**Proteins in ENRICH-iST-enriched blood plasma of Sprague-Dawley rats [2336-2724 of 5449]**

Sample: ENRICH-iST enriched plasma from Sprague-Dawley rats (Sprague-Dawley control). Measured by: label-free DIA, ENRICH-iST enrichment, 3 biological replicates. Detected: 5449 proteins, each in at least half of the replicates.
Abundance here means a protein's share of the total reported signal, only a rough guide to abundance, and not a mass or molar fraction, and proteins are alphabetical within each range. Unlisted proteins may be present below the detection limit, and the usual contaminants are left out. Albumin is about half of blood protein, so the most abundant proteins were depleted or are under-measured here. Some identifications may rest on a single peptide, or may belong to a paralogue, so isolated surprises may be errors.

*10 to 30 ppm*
  AABR07006081.1 Golgi apparatus membrane protein TVP23 homolog
  AABR07038250.1 Myosin light chain 6B
  AABR07060980.1 Ig-like domain-containing protein
  Aars1 Alanine--tRNA ligase, cytoplasmic
  Abcb6 ATP-binding cassette sub-family B member 6
  Abcd3 ATP-binding cassette sub-family D member 3
  Abhd12 Lysophosphatidylserine lipase ABHD12
  Abhd6 Monoacylglycerol lipase ABHD6
  Ablim1 Actin-binding LIM protein 1
  AC118772.1 Uncharacterized protein
  Acox3 Peroxisomal acyl-coenzyme A oxidase 3
  Acp2 Lysosomal acid phosphatase
  Acss2 propionate--CoA ligase
  Actg2 Actin, gamma-enteric smooth muscle
  Acy1a Aminoacylase-1A
  Acyp1 Acylphosphatase
  Adamts8 ADAM metallopeptidase with thrombospondin type 1 motif, 8
  Adk Adenosine kinase
  Afg3l2 AFG3 like matrix AAA peptidase subunit 2
  Alg5 dolichyl-phosphate beta-glucosyltransferase
  Angptl4 Angiopoietin-related protein 4
  Angptl6 Angiopoietin-like 6
  Ap1g1 AP-1 complex subunit gamma
  Ap1s1 AP complex subunit sigma
  Ap2a2 AP-2 complex subunit alpha-2
  Apaf1 Apoptotic protease-activating factor 1
  Apobr Apolipoprotein B receptor
  Arfgap3 ADP-ribosylation factor GTPase-activating protein 3
  Arfgef2 Brefeldin A-inhibited guanine nucleotide-exchange protein 2
  Arhgap21 Rho GTPase activating protein 21
  Arhgef7 Rho guanine nucleotide exchange factor 7
  Arl3 ADP-ribosylation factor-like protein 3
  Arpc5l Actin-related protein 2/3 complex subunit 5-like protein
  Atf6b Activating transcription factor 6 beta
  Atg3 Ubiquitin-like-conjugating enzyme ATG3
  Atp2b1 Plasma membrane calcium-transporting ATPase 1
  Atp2b4 Plasma membrane calcium-transporting ATPase 4
  Atp2c1 Calcium-transporting ATPase type 2C member 1
  Atp5mc1/Atp5mc2/Atp5mc3 ATP synthase F(0) complex subunit C1, mitochondrial
  Atp6ap1 V-type proton ATPase subunit S1
  Aven Apoptosis and caspase activation inhibitor
  Avl9 AVL9 cell migration associated
  Bag1 BAG family molecular chaperone regulator 1
  Bhmt Betaine--homocysteine S-methyltransferase 1
  Bid BH3-interacting domain death agonist
  Blmh Bleomycin hydrolase
  Bltp1 Similar to RIKEN cDNA D630029K19
  Blvra Biliverdin reductase A
  Bnip1 Vesicle transport protein SEC20
  Bnip3l BCL2 interacting protein 3 like
  Btf3l4 Transcription factor BTF3
  C18h5orf46 Similar to AVLV472
  C1qtnf3 C1q and TNF related 3
  Camk1 Calcium/calmodulin-dependent protein kinase type 1
  Camlg Guided entry of tail-anchored proteins factor CAMLG
  Card19 Caspase recruitment domain family, member 19
  Carhsp1 Calcium-regulated heat stable protein 1
  Ccdc25 Coiled-coil domain-containing protein 25
  Cd151 CD151 antigen
  Cdc37l1 Hsp90 co-chaperone Cdc37-like 1
  Cdh17 Cadherin-17
  Cemip2 hyaluronoglucosaminidase
  Cep135 Centrosomal protein 135
  Chmp1b2 Similar to RIKEN cDNA 2610002M06
  Chordc1 Cysteine and histidine-rich domain-containing protein 1
  Chst1 Carbohydrate sulfotransferase 1
  Ckm Creatine kinase M-type
  Clasp1 Cytoplasmic linker associated protein 1
  Clcn4 H(+)/Cl(-) exchange transporter 4
  Col5a1 Collagen alpha-1(V) chain
  Commd3 COMM domain-containing protein 3
  Cops4 COP9 signalosome complex subunit 4
  Crtac1 Cartilage acidic protein 1
  Csgalnact1 Hexosyltransferase
  Csnk1g3 Casein kinase I isoform gamma-3
  Cth Cystathionine gamma-lyase
  Cul9 Cullin 9
  Cxcl12 Stromal cell-derived factor 1
  Cybc1 Cytochrome b-245 chaperone 1
  Cyp20a1 Cytochrome P450 20A1
  Cyth1 Cytohesin-1
  Cyth3 Cytohesin-3
  Cytl1 Cytl1 protein
  Dcp1a 5'-(N(7)-methylguanosine 5'-triphospho)-[mRNA] hydrolase
  Dcp1b 5'-(N(7)-methylguanosine 5'-triphospho)-[mRNA] hydrolase
  Dctn4 Dynactin subunit 4
  Dctn5 Dynactin subunit 5
  Dctn6 Dynactin subunit 6
  Ddb1 DNA damage-binding protein 1
  Ddt D-dopachrome decarboxylase
  Ddx19b RNA helicase
  Dhcr7 7-dehydrocholesterol reductase
  Dhrs7b Dehydrogenase/reductase SDR family member 7B
  Dhx29 ATP-dependent RNA helicase DHX29
  Dhx9 RNA helicase
  Dnaja1 DnaJ homolog subfamily A member 1
  Dnajb12 DnaJ heat shock protein family (Hsp40) member B12
  Dnajb14 DnaJ heat shock protein family (Hsp40) member B14
  Dpm1 Dolichol-phosphate mannosyltransferase subunit 1
  Dsg2 Desmoglein 2
  Dtd2 D-aminoacyl-tRNA deacylase
  Dync1i1 Cytoplasmic dynein 1 intermediate chain 1
  Echs1 Enoyl-CoA hydratase, mitochondrial
  Eci2 Enoyl-CoA delta isomerase 2
  Edc4 Enhancer of mRNA-decapping protein 4
  Edf1 Endothelial differentiation-related factor 1
  Eif2ak2 Interferon-induced, double-stranded RNA-activated protein kinase
  Eif2ak4 eIF-2-alpha kinase GCN2
  Eif2b1 Translation initiation factor eIF2B subunit alpha
  Eif2b3 Translation initiation factor eIF2B subunit gamma
  ENSRNOG00000063193 Ig-like domain-containing protein
  ENSRNOG00000064147 Histidine--tRNA ligase, cytoplasmic
  ENSRNOG00000064415 Ig-like domain-containing protein
  ENSRNOG00000064670 Ig-like domain-containing protein
  ENSRNOG00000069491 Ig-like domain-containing protein
  ENSRNOG00000069655 Glyceraldehyde 3-phosphate dehydrogenase NAD(P) binding domain-containing protein
  ENSRNOG00000069828 Ig-like domain-containing protein
  Epn1 Epsin-1
  Erc1 ELKS/Rab6-interacting/CAST family member 1
  Esd S-formylglutathione hydrolase
  Evl Ena/VASP-like protein
  Exoc3 Exocyst complex component 3
  Exoc3l2 Exocyst complex component 3-like 2
  Ext1 Exostosin glycosyltransferase 1
  Fam114a2 Family with sequence similarity 114, member A2
  Fam117b Family with sequence similarity 117, member B
  Fam136a Protein FAM136A
  Fam20b FAM20B, glycosaminoglycan xylosylkinase
  Fer Tyrosine-protein kinase Fer
  Fkbp15 peptidylprolyl isomerase
  Flt4 Vascular endothelial growth factor receptor 3
  Fnbp1 Formin-binding protein 1
  Frrs1 Ferric-chelate reductase 1
  Fundc2 FUN14 domain containing 2
  Fxr2 FMR1 autosomal homolog 2
  Gab2 GRB2-associated-binding protein 2
  Gask1b Golgi-associated kinase 1B
  Gatd1 Glutamine amidotransferase like class 1 domain containing 1
  Gcdh Glutaryl-CoA dehydrogenase
  Gcnt1 Glucosaminyl (N-acetyl) transferase 1
  Gcsh Glycine cleavage system H protein, mitochondrial
  Get4 Guided entry of tail-anchored proteins factor 4
  Gga1 Golgi associated, gamma adaptin ear containing, ARF binding protein 1
  Ggh Gamma-glutamyl hydrolase
  Git1 ARF GTPase-activating protein GIT1
  Glod5 Glyoxalase domain containing 5
  Gmfb Glia maturation factor beta
  Gmps GMP synthase [glutamine-hydrolyzing]
  Golga5 Golgin subfamily A member 5
  Golph3 Golgi phosphoprotein 3
  Golph3l Golgi phosphoprotein 3-like
  Gpcpd1 Glycerophosphocholine phosphodiesterase GPCPD1
  Gpr107 Protein GPR107
  Gpr108 Protein GPR108
  Gsdmd Gasdermin D
  Gstz1 Maleylacetoacetate isomerase
  Gusb Beta-glucuronidase
  Hdac6 Histone deacetylase 6
  Hgs Hepatocyte growth factor-regulated tyrosine kinase substrate
  Hibch 3-hydroxyisobutyryl-CoA hydrolase, mitochondrial
  Hjv Hemojuvelin
  Hmgcs1 Hydroxymethylglutaryl-CoA synthase, cytoplasmic
  Hsd17b12 Very-long-chain 3-oxoacyl-CoA reductase
  Hspa14 Heat shock 70 kDa protein 14
  Hycc1 Family with sequence similarity 126, member A
  Ifi35 Interferon-induced protein 35
  Igbp1 Immunoglobulin-binding protein 1
  Igf2 Insulin-like growth factor 2
  Igfbp1 Insulin-like growth factor-binding protein 1
  Iglc1 Lambda-chain C1-region-like
  Ihh Hedgehog protein
  Ikbkg NF-kappa-B essential modulator
  Impa1 Inositol monophosphatase 1
  Inpp4a Inositol polyphosphate-4-phosphatase type I A
  Ipo7 Importin 7
  Isg20 Interferon stimulated exonuclease 20
  Isoc1 Isochorismatase domain-containing protein 1
  Itch E3 ubiquitin-protein ligase
  Kif3a Kinesin-like protein
  Klc2 Kinesin light chain
  Kpna3 Importin subunit alpha
  Lancl2 LanC lantibiotic synthetase component C-like 2 (Bacterial)
  Lifr Leukemia inhibitory factor receptor
  Limd1 LIM domain-containing protein 1
  Lmo7 LIM domain 7
  LOC100294508 Dyslexia susceptibility 2-like
  LOC100360848 Ig-like domain-containing protein
  LOC100363522 Ig-like domain-containing protein
  LOC685203 Small membrane A-kinase anchor protein
  Lsm1 U6 snRNA-associated Sm-like protein LSm1
  Lsm8 U6 snRNA-associated Sm-like protein LSm8
  Lsp1 Lymphocyte-specific protein 1
  Lsr Lipolysis-stimulated lipoprotein receptor
  Ly6c Ly6-C antigen
  Madd MAP kinase-activating death domain protein
  Man1a2 alpha-1,2-Mannosidase
  Man2b1 Alpha-mannosidase
  Manea Glycoprotein endo-alpha-1,2-mannosidase
  Map1s Microtubule-associated protein 1S
  Map4k2 Mitogen-activated protein kinase kinase kinase kinase 2
  Mast4 non-specific serine/threonine protein kinase
  Mcam Cell surface glycoprotein MUC18
  Mccc1 Methylcrotonoyl-CoA carboxylase subunit alpha, mitochondrial
  Mcf2l Guanine nucleotide exchange factor DBS
  Me1 NADP-dependent malic enzyme
  Me2 Malic enzyme
  Mgat1 Alpha-1,3-mannosyl-glycoprotein 2-beta-N-acetylglucosaminyltransferase
  Mia2 MIA SH3 domain ER export factor 2
  Micu1 Calcium uptake protein 1, mitochondrial
  Mknk1 MAP kinase-interacting serine/threonine-protein kinase 1
  Mob2 MOB kinase activator 2
  Mpi Mannose-6-phosphate isomerase
  Mstn Growth/differentiation factor 8
  Mtmr2 Phosphatidylinositol-3,5-bisphosphate 3-phosphatase
  Mvb12a Multivesicular body subunit 12A
  Mydgf Myeloid-derived growth factor
  Myo7a Myosin VIIA
  Myoc Myocilin
  Ndufb4 NADH dehydrogenase [ubiquinone] 1 beta subcomplex subunit 4
  Ndufs6 NADH dehydrogenase [ubiquinone] iron-sulfur protein 6, mitochondrial
  Ndufs7 NADH dehydrogenase [ubiquinone] iron-sulfur protein 7, mitochondrial
  Necap1 Adaptin ear-binding coat-associated protein 1
  Nek9 NIMA-related kinase 9
  Nemf Nuclear export mediator factor
  Nfatc1 Nuclear factor of activated T-cells 1
  Nfu1 NFU1 iron-sulfur cluster scaffold homolog, mitochondrial
  Nipsnap1 Nipsnap homolog 1
  Nit2 Omega-amidase NIT2
  Nmi N-myc (and STAT) interactor
  Notum NOTUM, palmitoleoyl-protein carboxylesterase
  Npepps Aminopeptidase
  Nup62 Nuclear pore glycoprotein p62
  Ogfrl1 Opioid growth factor receptor-like protein 1
  Orai1 Calcium release-activated calcium channel protein 1
  Ormdl3 ORM1-like protein 3
  Osbp Oxysterol-binding protein
  Otud6b ubiquitinyl hydrolase 1
  Otulin ubiquitinyl hydrolase 1
  P2ry12 P2Y purinoceptor 12
  Pcyox1l Pcyox1l protein
  Pdgfc Platelet-derived growth factor C
  Pdk1 [Pyruvate dehydrogenase (acetyl-transferring)] kinase isozyme 1, mitochondrial
  Pfkfb3 6-phosphofructo-2-kinase/fructose-2,6-bisphosphatase 3
  Pfkl ATP-dependent 6-phosphofructokinase, liver type
  Pgm1 Phosphoglucomutase-1
  Pip5k1c Phosphatidylinositol 4-phosphate 5-kinase type-1 gamma
  Pitpna Phosphatidylinositol transfer protein alpha isoform
  Pitrm1 Pitrilysin metalloproteinase 1
  Plaa Phospholipase A-2-activating protein
  Plcb4 1-phosphatidylinositol 4,5-bisphosphate phosphodiesterase beta-4
  Plin2 Perilipin
  Plpp3 Phospholipid phosphatase 3
  Pmpca Mitochondrial-processing peptidase subunit alpha
  Pmpcb Mitochondrial-processing peptidase subunit beta
  Pnpo Pyridoxine-5'-phosphate oxidase
  Poglut1 Protein O-glucosyltransferase 1
  Ppa2 inorganic diphosphatase
  Ppfibp2 PPFIA binding protein 2
  Ppp1cb Serine/threonine-protein phosphatase PP1-beta catalytic subunit
  Ppp5c Serine/threonine-protein phosphatase 5
  Ppp6c Serine/threonine-protein phosphatase 6 catalytic subunit
  Ppp6r2 Protein phosphatase 6, regulatory subunit 2
  Ppt1 Palmitoyl-protein thioesterase 1
  Praf2 PRA1 family protein
  Psen1 Presenilin-1
  Psma3 Proteasome subunit alpha type-3
  Psma7 Proteasome subunit alpha type-7
  Psmd12 Proteasome (Prosome, macropain) 26S subunit, non-ATPase, 12
  Psmd6 Proteasome 26S subunit, non-ATPase 6
  Psmd7 Proteasome 26S subunit, non-ATPase 7
  Pstpip2 Proline-serine-threonine phosphatase-interacting protein 2
  Ptgr2 Prostaglandin reductase 2
  Ptprf Receptor-type tyrosine-protein phosphatase F
  Pym1 PYM homolog 1, exon junction complex associated factor
  Rab10 Ras-related protein Rab-10
  Rabep1 Rab GTPase-binding effector protein 1
  Rabep2 Rab GTPase-binding effector protein 2
  Rabif Guanine nucleotide exchange factor MSS4
  Rac2 Rac family small GTPase 2
  Rasa1 Ras GTPase-activating protein 1
  Reep3 Receptor expression-enhancing protein
  Relch RAB11 binding and LisH domain, coiled-coil and HEAT repeat containing
  RGD1565685 RGD1565685 protein
  Rgl2 Ral guanine nucleotide dissociation stimulator-like 2
  Ro60 Ro60, Y RNA binding protein
  Rpl11 Large ribosomal subunit protein uL5
  Rpl13 Large ribosomal subunit protein eL13
  Rpl13a Large ribosomal subunit protein uL13
  Rpl26 Large ribosomal subunit protein uL24
  Rpl7a Large ribosomal subunit protein eL8
  Rpl9 Large ribosomal subunit protein uL6
  Rps25 Small ribosomal subunit protein eS25
  Rps26 Small ribosomal subunit protein eS26
  Rps9 Small ribosomal subunit protein uS4
  Rragc Ras-related GTP-binding protein
  Rtn4rl2 Reticulon-4 receptor-like 2
  Ruvbl2 RuvB-like helicase
  Sacs Sacsin molecular chaperone
  Samm50 Sorting and assembly machinery component 50 homolog
  Scin Scinderin
  Sec11c Signal peptidase complex catalytic subunit SEC11C
  Sec23b Protein transport protein SEC23
  Selenom Selenoprotein M
  Sema3b Semaphorin 3B
  Sephs1 selenide, water dikinase
  Siae Sialate O-acetylesterase
  Slamf6 SLAM family member 6
  Slc22a23 Solute carrier family 22 member 23
  Slc25a22 Mitochondrial glutamate carrier 1
  Slc35b3 Solute carrier family 35 member B3
  Slc35d3 Solute carrier family 35, member D3
  Slc37a4 Solute carrier family 37 member 4
  Smad2 Mothers against decapentaplegic homolog 2
  Smim20 Small integral membrane protein 20
  Sned1 Sushi, nidogen and EGF-like domain-containing protein 1
  Snx9 Sorting nexin 9
  Soga1 Suppressor of glucose, autophagy associated 1
  Sos1 SOS Ras/Rac guanine nucleotide exchange factor 1
  Sphk2 Sphingosine kinase 2
  Spp1 Osteopontin
  Spta1 Spectrin, alpha, erythrocytic 1
  Sra1 Steroid receptor RNA activator 1
  Srd5a3 Polyprenal reductase
  Srp54 Signal recognition particle subunit SRP54
  Srpk2 SRSF protein kinase 2
  Srrm4 Serine/arginine repetitive matrix 4
  St3gal2 CMP-N-acetylneuraminate-beta-galactosamide-alpha-2,3-sialyltransferase 2
  Stam Signal transducing adaptor molecule
  Stam2 Signal transducing adapter molecule 2
  Stard3nl STARD3 N-terminal like
  Stat5a Signal transducer and activator of transcription 5A
  Stt3b dolichyl-diphosphooligosaccharide--protein glycotransferase
  Stub1 E3 ubiquitin-protein ligase CHIP
  Sumo3 Small ubiquitin-related modifier 3
  Susd1 Sushi domain containing 1
  Susd5 Sushi domain containing 5
  Sv2a Synaptic vesicle glycoprotein 2A
  Syt5 Synaptotagmin-5
  Tab1 TGF-beta activated kinase 1/MAP3K7 binding protein 1
  Tbc1d13 TBC1 domain family, member 13
  Tex2 Testis expressed 2
  Them6 Protein THEM6
  Timm9 Mitochondrial import inner membrane translocase subunit Tim9
  Tm6sf1 Transmembrane 6 superfamily member 1
  Tm7sf3 Transmembrane 7 superfamily member 3
  Tmc8 Transmembrane channel-like protein
  Tmem106b Transmembrane protein 106B
  Tmem126a Transmembrane protein 126A
  Tmem230 Transmembrane protein 230
  Tmem40 Transmembrane protein 40
  Tmem41a Transmembrane protein 41a
  Tmem88 Transmembrane protein 88
  Tmf1 TATA element modulatory factor 1
  Tnfaip8l2 Tumor necrosis factor alpha-induced protein 8-like protein 2
  Tnpo2 Transportin 2
  Tom1l1 TOM1-like protein 1
  Tor1aip2 Torsin-1A-interacting protein 2
  Trappc5 Trafficking protein particle complex subunit 5
  Triap1 TP53 regulated inhibitor of apoptosis 1
  Trim47 Tripartite motif-containing 47
  Trip4 Thyroid hormone receptor interactor 4
  Trpv1 Transient receptor potential cation channel subfamily V member 1
  Trpv2 Transient receptor potential cation channel subfamily V member 2
  Tsc22d1 TSC22 domain family protein 1
  Tspan14 Tetraspanin
  Tspan6 Tetraspanin
  Uap1l1 UDP-N-acetylglucosamine pyrophosphorylase 1 like 1
  Uba6 E1 ubiquitin-activating enzyme
  Ube2f NEDD8-conjugating enzyme UBE2F
  Ube2k E2 ubiquitin-conjugating enzyme
  Uchl5 Ubiquitin carboxyl-terminal hydrolase
  Uqcr10 Complex III subunit 9
  Usp10 Ubiquitin carboxyl-terminal hydrolase 10
  Usp24 ubiquitinyl hydrolase 1
  Vav1 Proto-oncogene vav
  Vegfc Vascular endothelial growth factor C
  Vps13c Vacuolar protein sorting 13 homolog C
  Vps36 Vacuolar protein-sorting-associated protein 36
  Vps37b VPS37B subunit of ESCRT-I
  Vps45 Vacuolar protein sorting-associated protein 45
  Vps52 Vacuolar protein sorting-associated protein 52 homolog
  Washc1 WASH complex subunit 1
  Wdr13 Uncharacterized protein
  Wdr37 WD repeat domain 37
  Wnk1 Serine/threonine-protein kinase WNK1
  Wwp2 E3 ubiquitin-protein ligase
  Xk Endoplasmic reticulum membrane adapter protein XK
  Zc3h7b Zinc finger CCCH-type containing 7B
  Zdhhc5 Palmitoyltransferase ZDHHC5